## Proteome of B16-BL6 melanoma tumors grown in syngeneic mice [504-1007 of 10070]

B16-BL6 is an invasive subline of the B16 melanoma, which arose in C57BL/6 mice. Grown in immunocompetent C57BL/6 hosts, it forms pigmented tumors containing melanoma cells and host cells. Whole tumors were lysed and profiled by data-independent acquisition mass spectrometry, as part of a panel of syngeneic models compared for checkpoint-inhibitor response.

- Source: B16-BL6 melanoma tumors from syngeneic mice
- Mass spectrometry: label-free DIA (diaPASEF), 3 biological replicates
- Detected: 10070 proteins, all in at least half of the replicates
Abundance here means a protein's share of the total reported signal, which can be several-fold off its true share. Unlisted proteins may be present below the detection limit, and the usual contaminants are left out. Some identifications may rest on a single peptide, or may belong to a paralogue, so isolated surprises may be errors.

rank	gene	protein_id	share (ppm)	detected_in
504	Gpx1	P11352	360	3/3
505	Vma21	Q78T54	360	3/3
506	Serpina3n	Q91WP6	360	3/3
507	Rab14	Q91V41	360	3/3
508	Atp5mj	P56379	360	3/3
509	Cct5	P80316	360	3/3
510	Get3	O54984	360	3/3
511	Fdps	Q920E5	360	3/3
512	Paics	Q9DCL9	350	3/3
513	Psmc3	O88685	350	3/3
514	Nudc	O35685	350	3/3
515	Pgd	Q9DCD0	350	3/3
516	C3	P01027	350	3/3
517	Erh	P84089	350	3/3
518	Nnt	Q61941	350	3/3
519	Lman1	Q9D0F3	350	3/3
520	Sec61g	P60060	350	3/3
521	Raly	Q64012	350	3/3
522	Psmd11	Q8BG32	350	3/3
523	Matr3	Q8K310	350	3/3
524	Txndc5	Q91W90	350	3/3
525	Cand1	Q6ZQ38	350	3/3
526	Arl8a	Q8VEH3	350	3/3
527	Tm9sf2	P58021	350	3/3
528	Pfkp	Q9WUA3	350	3/3
529	Trim28	Q62318	350	3/3
530	H1-0	P10922	340	3/3
531	Ndufc2	Q9CQ54	340	3/3
532	Bri3bp	Q8BXV2	340	3/3
533	Acacb	E9Q4Z2	340	3/3
534	Akr1a1	Q9JII6	340	3/3
535	Kpnb1	P70168	340	3/3
536	Gng12	Q9DAS9	340	3/3
537	Echs1	Q8BH95	340	3/3
538	Copa	Q8CIE6	340	3/3
539	Copb1	Q9JIF7	340	3/3
540	Plg	P20918	340	3/3
541	Ruvbl2	Q9WTM5	340	3/3
542	Ndufb2	Q9CPU2	340	3/3
543	Eif4h	Q9WUK2	340	3/3
544	Ndufb7	Q9CR61	340	3/3
545	Iars1	Q8BU30	330	3/3
546	Gde1	Q9JL56	330	3/3
547	Fkbp2	P45878	330	3/3
548	Tmem33	Q9CR67	330	3/3
549	Sacm1l	Q9EP69	330	3/3
550	Gc	P21614	330	3/3
551	Colgalt1	Q8K297	330	3/3
552	Ndufa2	Q9CQ75	330	3/3
553	Aldh1l2	Q8K009	330	3/3
554	U2af2	P26369	330	3/3
555	Vars1	Q9Z1Q9	330	3/3
556	Acads	Q07417	330	3/3
557	Trrap	Q80YV3	330	3/3
558	Ndufb10	Q9DCS9	330	3/3
559	Mtx1	P47802	330	3/3
560	Mug1	P28665	320	3/3
561	Rbm8a	Q9CWZ3	320	3/3
562	Ier3ip1	Q9CR20	320	3/3
563	Comtd1	Q8BIG7	320	3/3
564	Tpm1	P58771	320	3/3
565	Ctsb	P10605	320	3/3
566	Tmed9	Q99KF1	320	3/3
567	Septin7	O55131	320	3/3
568	G3bp1	P97855	320	3/3
569	Ryr1	E9PZQ0	320	3/3
570	Ddx21	Q9JIK5	320	3/3
571	Ndufv1	Q91YT0	320	3/3
572	Rab27a	Q9ERI2	320	3/3
573	Aars1	Q8BGQ7	320	3/3
574	Srprb	P47758	320	3/3
575	Hnrnpdl	Q9Z130	320	3/3
576	Nsdhl	Q9R1J0	320	3/3
577	Pdhb	Q9D051	310	3/3
578	Lnpep	Q8C129	310	3/3
579	Psmd6	Q99JI4	310	3/3
580	Srm	Q64674	310	3/3
581	Acly	Q91V92	310	3/3
582	Hnrnpa0	Q9CX86	310	3/3
583	Ag2	Q3UPL5	310	3/3
584	Mtatp8	P03930	310	3/3
585	Nolc1	E9Q5C9	310	3/3
586	Thrap3	Q569Z6	310	3/3
587	Manf	Q9CXI5	310	3/3
588	Acaa1b	Q8VCH0	310	3/3
589	Rps17	P63276	310	3/3
590	Myl6b	Q8CI43	310	3/3
591	Cox7b	P56393	310	3/3
592	Cdk2	P97377	310	3/3
593	Spcs3	Q6ZWQ7	310	3/3
594	Lamp1	P11438	310	3/3
595	Surf4	Q64310	300	3/3
596	Fkbp1a	P26883	300	3/3
597	Arcn1	Q5XJY5	300	3/3
598	Atic	Q9CWJ9	300	3/3
599	Sec22b	O08547	300	3/3
600	Lamtor1	Q9CQ22	300	3/3
601	Mcm7	Q61881	300	3/3
602	Pgrmc2	Q80UU9	300	3/3
603	Arpc2	Q9CVB6	300	3/3
604	Ndufaf2	Q59J78	300	3/3
605	Syncrip	Q7TMK9	300	3/3
606	Ap1b1	O35643	300	3/3
607	Eif2s1	Q6ZWX6	300	3/3
608	Slc25a11	Q9CR62	300	3/3
609	Man2a1	P27046	300	3/3
610	Prpf8	Q99PV0	300	3/3
611	Tdrkh	Q80VL1	300	3/3
612	Stmn1	P54227	300	3/3
613	Naxe	Q8K4Z3	300	3/3
614	Usp5	P56399	300	3/3
615	Skp1	Q9WTX5	300	3/3
616	Gdi2	Q61598	300	3/3
617	Gstm1	P10649	300	3/3
618	Nup85	Q8R480	290	3/3
619	Elavl2	Q60899	290	3/3
620	Sec63	Q8VHE0	290	3/3
621	Tpm4	Q6IRU2	290	3/3
622	Psmb6	Q60692	290	3/3
623	Atp6v1h	Q8BVE3	290	3/3
624	Gtf3c4	Q8BMQ2	290	3/3
625	Sort1	Q6PHU5	290	3/3
626	Lcp1	Q61233	290	3/3
627	Prmt1	Q9JIF0	290	3/3
628	Mcam	Q8R2Y2	290	3/3
629	Dhx15	O35286	290	3/3
630	Etf1	Q8BWY3	290	3/3
631	Csrp1	P97315	290	3/3
632	Dhcr7	O88455	290	3/3
633	Tgoln1	Q62313	290	3/3
634	Psma6	Q9QUM9	290	3/3
635	Fundc2	Q9D6K8	290	3/3
636	Hsph1	Q61699	290	3/3
637	Pgm1	Q9D0F9	290	3/3
638	Syngr2	O55101	290	3/3
639	Ndufa10	Q99LC3	290	3/3
640	Eng	Q63961	290	3/3
641	Gna11	P21278	280	3/3
642	Rab1b	Q9D1G1	280	3/3
643	Tm9sf3	Q9ET30	280	3/3
644	Dpysl2	O08553	280	3/3
645	Srsf2	Q62093	280	3/3
646	Glud1	P26443	280	3/3
647	Idh1	O88844	280	3/3
648	Psmc4	P54775	280	3/3
649	Iqgap1	Q9JKF1	280	3/3
650	Rab21	P35282	280	3/3
651	Lpcat3	Q91V01	280	3/3
652	Ssr3	Q9DCF9	280	3/3
653	Snrpa1	P57784	280	3/3
654	Spata16	Q8C636	280	2/3
655	Hsd17b4	P51660	280	3/3
656	Pafah1b2	Q61206	280	3/3
657	Apoe	P08226	280	3/3
658	Ndufs8	Q8K3J1	280	3/3
659	Nop56	Q9D6Z1	280	3/3
660	Cep104	Q80V31	280	3/3
661	Myo7a	P97479	270	3/3
662	Eif3b	Q8JZQ9	270	3/3
663	Lamc1	P02468	270	3/3
664	Fscn1	Q61553	270	3/3
665	Vtn	P29788	270	3/3
666	Eif2s3y	Q9Z0N2	270	3/3
667	Rsl1d1	Q8BVY0	270	3/3
668	Sarnp	Q9D1J3	270	3/3
669	Anxa11	P97384	270	3/3
670	Gcn1	E9PVA8	270	3/3
671	Atpaf1	Q811I0	270	3/3
672	Tln1	P26039	270	3/3
673	Npc2	Q9Z0J0	270	3/3
674	Fbxl22	Q8C7B6	270	3/3
675	Ndufa8	Q9DCJ5	270	3/3
676	Vps35	Q9EQH3	270	3/3
677	Ppid	Q9CR16	270	3/3
678	Stx12	Q9ER00	270	3/3
679	Fkbp3	Q62446	270	3/3
680	Park7	Q99LX0	270	3/3
681	Khdrbs1	Q60749	270	3/3
682	Ddt	O35215	260	3/3
683	Galk1	Q9R0N0	260	3/3
684	Acsl3	Q9CZW4	260	3/3
685	Tomm70	Q9CZW5	260	3/3
686	Cadm1	Q8R5M8	260	3/3
687	Rcc2	Q8BK67	260	3/3
688	Cisd1	Q91WS0	260	3/3
689	Rpl29	P47915	260	3/3
690	Atp6v1f	Q9D1K2	260	3/3
691	Timm50	Q9D880	260	3/3
692	Rhoa	Q9QUI0	260	3/3
693	Psmd7	P26516	260	3/3
694	Kng1	O08677	260	3/3
695	Plod1	Q9R0E2	260	3/3
696	Strap	Q9Z1Z2	260	3/3
697	Plec	Q9QXS1	260	3/3
698	Cnbp	P53996	260	3/3
699	Psmc1	P62192	260	3/3
700	Mcm3	P25206	260	3/3
701	Copb2	O55029	260	3/3
702	Radil	Q69Z89	260	3/3
703	Tm9sf4	Q8BH24	260	3/3
704	Mthfd1	Q922D8	260	3/3
705	Ahcy	P50247	250	3/3
706	Vkorc1	Q9CRC0	250	3/3
707	Acot1	O55137	250	3/3
708	Sod2	P09671	250	3/3
709	Fubp1	Q91WJ8	250	3/3
710	Capzb	P47757	250	3/3
711	Stoml2	Q99JB2	250	3/3
712	Ranbp1	P34022	250	3/3
713	Psat1	Q99K85	250	3/3
714	Arpc1b	Q9WV32	250	3/3
715	Septin9	Q80UG5	250	3/3
716	Esd	Q9R0P3	250	3/3
717	Sec61a2	Q9JLR1	250	3/3
718	Psme1	P97371	250	3/3
719	Gfpt1	P47856	250	3/3
720	Decr1	Q9CQ62	250	3/3
721	Eprs1	Q8CGC7	250	3/3
722	Banf1	O54962	250	3/3
723	Pias4	Q9JM05	250	3/3
724	Igf2r	Q07113	250	3/3
725	Tecpr1	Q80VP0	250	3/3
726	Eif4g1	Q6NZJ6	250	3/3
727	Ak3	Q9WTP7	250	3/3
728	Kif21a	Q9QXL2	250	3/3
729	Gmps	Q3THK7	250	3/3
730	Mreg	Q6NVG5	240	3/3
731	Sptbn1	Q62261	240	3/3
732	Fkbp10	Q61576	240	3/3
733	Hspg2	Q05793	240	3/3
734	Myo5a	Q99104	240	3/3
735	Cd63	P41731	240	3/3
736	Gpx4	O70325	240	3/3
737	Tomm20	Q9DCC8	240	3/3
738	Lbr	Q3U9G9	240	3/3
739	Serpinc1	P32261	240	3/3
740	Mtpn	P62774	240	3/3
741	Psma4	Q9R1P0	240	3/3
742	Cat	P24270	240	3/3
743	Pon3	Q62087	240	3/3
744	Mcm5	P49718	240	3/3
745	Bub3	Q9WVA3	240	3/3
746	Acot7	Q91V12	240	3/3
747	Mcm2	P97310	240	3/3
748	Derl1	Q99J56	240	3/3
749	Glrx3	Q9CQM9	240	3/3
750	Lsm3	P62311	240	3/3
751	Ppp2r1a	Q76MZ3	240	3/3
752	Pbdc1	Q9D0B6	240	3/3
753	Ank1	Q02357	240	3/3
754	Apoa2	P09813	240	3/3
755	Sdhc	Q9CZB0	240	3/3
756	Erp44	Q9D1Q6	240	3/3
757	Prxl2a	Q9CYH2	240	3/3
758	Tars1	Q9D0R2	240	3/3
759	Nop2	Q922K7	240	3/3
760	Rpl37a	P61514	240	3/3
761	Lamtor4	Q8CF66	240	3/3
762	Eif3e	P60229	240	3/3
763	Glg1	Q61543	230	3/3
764	Agk	Q9ESW4	230	3/3
765	Eloc	P83940	230	3/3
766	Ap2a1	P17426	230	3/3
767	Eif3f	Q9DCH4	230	3/3
768	Ahsa1	Q8BK64	230	3/3
769	Tmem126a	Q9D8Y1	230	3/3
770	Idh3g	P70404	230	3/3
771	Tmem43	Q9DBS1	230	3/3
772	Prdx5	P99029	230	3/3
773	Slc12a7	Q9WVL3	230	3/3
774	Abcb7	Q61102	230	3/3
775	Aldh9a1	Q9JLJ2	230	3/3
776	Ttr	P07309	230	3/3
777	Nedd4	P46935	230	3/3
778	Psma1	Q9R1P4	230	3/3
779	Ctsz	Q9WUU7	230	3/3
780	Lamtor3	O88653	230	3/3
781	Glo1	Q9CPU0	230	3/3
782	Srpra	Q9DBG7	230	3/3
783	Psmd13	Q9WVJ2	230	3/3
784	Arpc5	Q9CPW4	230	3/3
785	Luc7l2	Q7TNC4	230	3/3
786	Asns	Q61024	230	3/3
787	Dnajc3	Q91YW3	230	3/3
788	Scpep1	Q920A5	230	3/3
789	Mtap	Q9CQ65	230	3/3
790	Mcm6	P97311	230	3/3
791	Caprin1	Q60865	230	3/3
792	Ebp	P70245	230	3/3
793	Tent4b	Q68ED3	230	3/3
794	Hnrnpul2	Q00PI9	230	3/3
795	Ube2k	P61087	230	3/3
796	Chmp4b	Q9D8B3	220	3/3
797	Atp6v0a1	Q9Z1G4	220	3/3
798	Spta1	P08032	220	3/3
799	Hdlbp	Q8VDJ3	220	3/3
800	Tinagl1	Q99JR5	220	3/3
801	Ndufb11	O09111	220	3/3
802	Emc1	Q8C7X2	220	3/3
803	Copz1	P61924	220	3/3
804	Etfdh	Q921G7	220	3/3
805	H2ac21	Q64522	220	3/3
806	Fth1	P09528	220	3/3
807	Kars1	Q99MN1	220	3/3
808	Ube2l3	P68037	220	3/3
809	Usp14	Q9JMA1	220	3/3
810	Sec62	Q8BU14	220	3/3
811	Iars2	Q8BIJ6	220	3/3
812	Cystm1	Q8K353	220	3/3
813	Nup93	Q8BJ71	220	3/3
814	Vps26a	P40336	220	3/3
815	Eral1	Q9CZU4	220	3/3
816	Arl1	P61211	220	3/3
817	Mapk1	P63085	220	3/3
818	Asph	Q8BSY0	220	3/3
819	Prpf19	Q99KP6	220	3/3
820	Pdcd6ip	Q9WU78	220	3/3
821	Spr	Q64105	220	3/3
822	Psmb4	P99026	220	3/3
823	Nfu1	Q9QZ23	220	3/3
824	Tmed2	Q9R0Q3	220	3/3
825	Psma3	O70435	220	3/3
826	Cox6a1	P43024	220	3/3
827	Clptm1	Q8VBZ3	220	3/3
828	Selenoi	Q80TA1	220	3/3
829	G6pdx	Q00612	220	3/3
830	Rab32	Q9CZE3	220	3/3
831	Eif1	P48024	220	3/3
832	Pi4ka	E9Q3L2	220	3/3
833	Acad9	Q8JZN5	220	3/3
834	Atp6v1c1	Q9Z1G3	220	3/3
835	Psmc2	P46471	220	3/3
836	Sdhd	Q9CXV1	220	3/3
837	Pitrm1	Q8K411	220	3/3
838	Snrpa	Q62189	210	3/3
839	Snrnp200	Q6P4T2	210	3/3
840	Fabp3	P11404	210	3/3
841	Ipo5	Q8BKC5	210	3/3
842	Nipsnap2	O55126	210	3/3
843	Srsf10	Q9R0U0	210	3/3
844	Eif3a	P23116	210	3/3
845	Nop58	Q6DFW4	210	3/3
846	Vps29	Q9QZ88	210	3/3
847	Aifm1	Q9Z0X1	210	3/3
848	Fabp4	P04117	210	3/3
849	Psmb1	O09061	210	3/3
850	Higd1a	Q9JLR9	210	3/3
851	Wars1	P32921	210	3/3
852	Psmb2	Q9R1P3	210	3/3
853	Ptprd	Q64487	210	3/3
854	Sec13	Q9D1M0	210	3/3
855	Ipo7	Q9EPL8	210	3/3
856	Gfm1	Q8K0D5	210	3/3
857	M6pr	P24668	210	3/3
858	Hnrnpd	Q60668	210	3/3
859	Cdipt	Q8VDP6	210	3/3
860	Ntmt1	Q8R2U4	210	3/3
861	Impa1	O55023	210	3/3
862	Bak1	O08734	210	3/3
863	Top1	Q04750	210	3/3
864	Eif1a	Q60872	210	3/3
865	Mical1	Q8VDP3	210	3/3
866	Ube2m	P61082	210	3/3
867	Rpl21	O09167	210	3/3
868	Pdk3	Q922H2	210	3/3
869	Mcm4	P49717	210	3/3
870	Magt1	Q9CQY5	210	3/3
871	Psmd3	P14685	210	3/3
872	Hmgb1	P63158	210	3/3
873	Atad3a	Q925I1	200	3/3
874	Psap	Q61207	200	3/3
875	Actr5	Q80US4	200	3/3
876	Slc25a12	Q8BH59	200	3/3
877	Eif4a3	Q91VC3	200	3/3
878	Fbln5	Q9WVH9	200	3/3
879	Pacsin2	Q9WVE8	200	3/3
880	Dhrs7b	Q99J47	200	3/3
881	Sbno1	Q689Z5	200	3/3
882	Metap2	O08663	200	3/3
883	Hdac1	O09106	200	3/3
884	Tmed5	Q9CXE7	200	3/3
885	Ces1d	Q8VCT4	200	3/3
886	Capza1	P47753	200	3/3
887	Macroh2a1	Q9QZQ8	200	3/3
888	Taldo1	Q93092	200	3/3
889	Psmd12	Q9D8W5	200	3/3
890	Vta1	Q9CR26	200	3/3
891	Cltb	Q6IRU5	200	3/3
892	Ndufb9	Q9CQJ8	200	3/3
893	Stt3b	Q3TDQ1	200	3/3
894	Glb1	P23780	200	3/3
895	Hsd17b10	O08756	200	3/3
896	Apoa4	P06728	200	3/3
897	F2	P19221	200	3/3
898	Spcs1	Q9D958	200	3/3
899	Plod2	Q9R0B9	200	3/3
900	Scarb2	O35114	200	3/3
901	Ca2	P00920	200	3/3
902	Letm1	Q9Z2I0	200	3/3
903	Alg5	Q9DB25	190	3/3
904	Tor1aip1	Q921T2	190	3/3
905	Qars1	Q8BML9	190	3/3
906	Hprt1	P00493	190	3/3
907	Tnpo1	Q8BFY9	190	3/3
908	Mtch2	Q791V5	190	3/3
909	Gnai3	Q9DC51	190	3/3
910	Lgals3bp	Q07797	190	3/3
911	Ehd3	Q9QXY6	190	3/3
912	Cdc42	P60766	190	3/3
913	S100a10	P08207	190	3/3
914	Psmc6	P62334	190	3/3
915	Ide	Q9JHR7	190	3/3
916	Prep	Q9QUR6	190	3/3
917	Ctbp1	O88712	190	3/3
918	Atad1	Q9D5T0	190	3/3
919	Lap3	Q9CPY7	190	3/3
920	Ncln	Q8VCM8	190	3/3
921	Eif4e	P63073	190	3/3
922	Smarca1	Q6PGB8	190	3/3
923	Ndufs4	Q9CXZ1	190	3/3
924	Ppm1g	Q61074	190	3/3
925	Gyg1	Q9R062	190	3/3
926	Rpl9	P51410	190	3/3
927	Abcb8	Q9CXJ4	190	3/3
928	Vamp3	P63024	190	3/3
929	Spg21	Q9CQC8	190	3/3
930	Tyr	P11344	190	3/3
931	Timm10	P62073	190	3/3
932	Ndufab1	Q9CR21	190	3/3
933	Ca9	Q8VHB5	190	3/3
934	Grpel1	Q99LP6	190	3/3
935	Snrpd1	P62315	190	3/3
936	Kpna2	P52293	190	3/3
937	Puf60	Q3UEB3	190	3/3
938	Tubb6	Q922F4	190	3/3
939	Cap1	P40124	190	3/3
940	Mpdu1	Q9R0Q9	190	3/3
941	Atp5mk	Q78IK2	190	3/3
942	Eif2s2	Q99L45	190	3/3
943	Lmf1	Q3U3R4	190	3/3
944	Eif3h	Q91WK2	190	3/3
945	Dnaja1	P63037	190	3/3
946	Col4a1	P02463	190	3/3
947	Hrg	Q9ESB3	190	3/3
948	Stx7	O70439	190	3/3
949	Rangap1	P46061	190	3/3
950	Rrbp1	Q99PL5	180	3/3
951	Anxa7	Q07076	180	3/3
952	Phlpp2	Q8BXA7	180	3/3
953	Atp12a	Q9Z1W8	180	3/3
954	Arf4	P61750	180	3/3
955	Psmd1	Q3TXS7	180	3/3
956	Nras	P08556	180	3/3
957	Mthfd2	P18155	180	3/3
958	Cacybp	Q9CXW3	180	3/3
959	Cbx3	P23198	180	3/3
960	Rars1	Q9D0I9	180	3/3
961	P4ha2	Q60716	180	3/3
962	Plod3	Q9R0E1	180	3/3
963	Scamp3	O35609	180	3/3
964	Nsun2	Q1HFZ0	180	3/3
965	Apmap	Q9D7N9	180	3/3
966	Slc25a1	Q8JZU2	180	3/3
967	Acaa1a	Q921H8	180	3/3
968	Tmem214	Q8BM55	180	3/3
969	Atp2b1	G5E829	180	3/3
970	Ndrg1	Q62433	180	3/3
971	Emc3	Q99KI3	180	3/3
972	Hdgfl2	Q3UMU9	180	3/3
973	Arpc3	Q9JM76	180	3/3
974	Apoh	Q01339	180	3/3
975	Dhfr	P00375	180	3/3
976	Xpnpep1	Q6P1B1	180	3/3
977	Mpc2	Q9D023	180	3/3
978	Fxr1	Q61584	180	3/3
979	Prps1	Q9D7G0	180	3/3
980	Prmt5	Q8CIG8	180	3/3
981	Cers2	Q924Z4	180	3/3
982	Clic1	Q9Z1Q5	180	3/3
983	Scp2	P32020	180	3/3
984	Sfxn1	Q99JR1	180	3/3
985	Api5	O35841	180	3/3
986	Serpina3m	Q03734	180	3/3
987	Reep5	Q60870	180	3/3
988	Hkdc1	Q91W97	180	3/3
989	Ddb1	Q3U1J4	180	3/3
990	Gk	Q64516	180	3/3
991	Myo1c	Q9WTI7	180	3/3
992	Praf2	Q9JIG8	180	3/3
993	Sf3a3	Q9D554	180	3/3
994	Pafah1b1	P63005	170	3/3
995	Dynll1	P63168	170	3/3
996	Ptcd3	Q14C51	170	3/3
997	Gusb	P12265	170	3/3
998	Tmx3	Q8BXZ1	170	3/3
999	Psma5	Q9Z2U1	170	3/3
1000	Gnpda1	O88958	170	3/3
1001	Psmd4	O35226	170	3/3
1002	Tsn	Q62348	170	3/3
1003	Ndufs7	Q9DC70	170	3/3
1004	Sucla2	Q9Z2I9	170	3/3
1005	Pmpca	Q9DC61	170	3/3
1006	Ociad1	Q9CRD0	170	3/3
1007	Flnb	Q80X90	170	3/3